pykA, Pyruvate kinase II in Escherichia coli [P21599]

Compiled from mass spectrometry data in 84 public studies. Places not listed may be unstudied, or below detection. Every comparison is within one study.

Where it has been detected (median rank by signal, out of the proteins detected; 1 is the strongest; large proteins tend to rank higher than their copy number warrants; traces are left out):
  adhered cells	rank 54 of 1000 (1 study)
  cultured cells (Escherichia coli with Eggerthella lenta)	rank 69 of 1300 (1 study)
  cultured cells (Escherichia coli with Piromyces finnis)	rank 97 of 1600 (1 study)
  cultured cells	rank 150 of 1600 (70 studies, middle half 95 to 230)
  cultured cells (Escherichia coli with Escherichia virus T7)	rank 200 of 2700 (1 study)
  cultured cells (Escherichia coli with Escherichia phage hildybeyeler)	rank 200 of 2400 (1 study)
  biofilm	rank 190 of 2100 (2 studies, 170 to 200)
  SNU-C5 cells (Homo sapiens with Escherichia coli)	rank 4200 of 9100 (1 study)

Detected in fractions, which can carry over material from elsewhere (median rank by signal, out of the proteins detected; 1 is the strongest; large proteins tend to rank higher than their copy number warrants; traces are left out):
  cultured cells, Tris-soluble fraction	rank 75 of 830 (1 study)
  cultured cells, soluble high molecular weight fraction	rank 120 of 1800 (1 study)
  cultured cells, soluble fraction	rank 150 of 2100 (1 study)
  cultured cells, insoluble fraction	rank 160 of 1900 (3 studies, 69 to 390)
  cultured cells, inclusion bodies	rank 130 of 1100 (1 study)
  culture medium (Escherichia phage lambda with Escherichia coli)	rank 170 of 1500 (1 study)
  colony biofilm, outer membrane and extracellular matrix	rank 140 of 610 (1 study)
  cultured cells, protein aggregates	rank 350 of 2400 (1 study)

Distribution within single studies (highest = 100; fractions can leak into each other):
  fractions of cultured cells: Tris-soluble fraction 100, Tris/Triton X-100-soluble fraction 11, Tris/SDS-soluble fraction 4

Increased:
  editing-deficient IleRS vs wild-type IleRS, both with clpB deletion and norvaline added — Escherichia coli K-12 cells — 1.7x (n=4)
  norvaline added vs no addition, editing-deficient IleRS with clpB deletion — Escherichia coli K-12 cells — 1.6x (n=4)
  norvaline added vs no addition, editing-deficient IleRS — Escherichia coli K-12 cells — 1.5x (n=4)
  periplasmic hGH production (DsbA signal peptide) vs empty vector — Escherichia coli W3110 Δrha cells carrying a rhamnose-inducible expression vector, grown in LB — 1.8x (n=3)
  periplasmic hGH production (Hbp signal peptide) vs empty vector — Escherichia coli W3110 Δrha cells carrying a rhamnose-inducible expression vector, grown in LB — 2.2x (n=3)
  periplasmic hGH production (OmpA signal peptide) vs empty vector — Escherichia coli W3110 Δrha cells carrying a rhamnose-inducible expression vector, grown in LB — 1.8x (n=3)
  exponential phase vs lag phase — OOPS interphase (protein-RNA adducts) from UV-cross-linked Escherichia coli K-12 DH5α cells grown in M9LB medium — 1.4x (n=3)
  0.05 mM IPTG vs no IPTG, phaB plasmid — engineered E. coli strain MX203 cultures — 1.7x (n=3)
  0.5 mM IPTG vs no IPTG, phaB plasmid — engineered E. coli strain MX203 cultures — 1.8x (n=3)
  EPEC-0 infection (2 h) vs uninfected — human SNU-C5 colorectal cancer cells — 5.6x (n=2)
  EPEC-1 infection (2 h) vs uninfected — human SNU-C5 colorectal cancer cells — 27x (n=2)
  EPEC-2 infection (2 h) vs uninfected — human SNU-C5 colorectal cancer cells — 24x (n=2)
  EPEC-1 TirAA infection (2 h) vs uninfected — human SNU-C5 colorectal cancer cells — 35x (n=2)

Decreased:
  aerobic vs anaerobic growth, wild type — uropathogenic Escherichia coli CFT073 cells grown in MOPS glucose minimal medium — 2.7x (n=3)
  aerobic vs anaerobic growth, wild type — Escherichia coli K-12 MG1655 cells grown in MOPS glucose minimal medium — 3.5x (n=3)
  90 min outgrowth vs stationary phase (0 min) — Escherichia coli K-12 cells growing in LB — 3.1x (n=2)
  sdsR deletion vs wild type — Escherichia coli K-12 MG1655 cells grown in Gutnick minimal medium and nitrogen-starved for 24 h — 1.4x (n=3)
  nitroxoline-resistant mutant M10 vs wild type — Escherichia coli ATCC 25922 grown to early stationary phase in Mueller-Hinton broth — 1.6x (n=4)
  5x rnpA49 amplification vs rnpA49 parent, both at 30 C — Escherichia coli K-12 MG1655 cultures — 1.4x (n=2)
  5x rnpA49 amplification vs rnpA49 parent, both at 40 C — Escherichia coli K-12 MG1655 cultures — 1.6x (n=2)
  2,2'-dipyridyl (iron chelation) vs no chelator, in tusA deletion — Escherichia coli BW25113 cells grown anaerobically in LB with nitrate — 1.7x (n=3)

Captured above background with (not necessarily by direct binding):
  Ap4A photoaffinity probe with UV vs beads only — streptavidin pull-downs from wild-type Escherichia coli cell lysate — 9.2x (n=3)
  Ap4A photoaffinity probe vs control compound con-1 — streptavidin pull-downs from wild-type Escherichia coli cell lysate — 8.4x (n=3)
  Ap4A photoaffinity probe with UV vs without UV — streptavidin pull-downs from wild-type Escherichia coli cell lysate — 14x (n=3)
  phosphohistidine analog probe pull-down vs methyl control probe pull-down — photoaffinity probe streptavidin pull-downs from Escherichia coli K-12 lysate — 3.1x (n=3)

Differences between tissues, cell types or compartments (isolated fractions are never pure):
  Tris/Triton X-100-soluble fraction vs Tris-soluble fraction — Escherichia coli K-12 MG1655 cells grown in LB to early stationary phase — 5.7x lower (n=3)
  Tris/SDS-soluble fraction vs Tris-soluble fraction — Escherichia coli K-12 MG1655 cells grown in LB to early stationary phase — 24x lower (n=3)
  outer membrane vesicles vs parent whole bacteria — Escherichia coli cultured cells — 15x lower (n=3)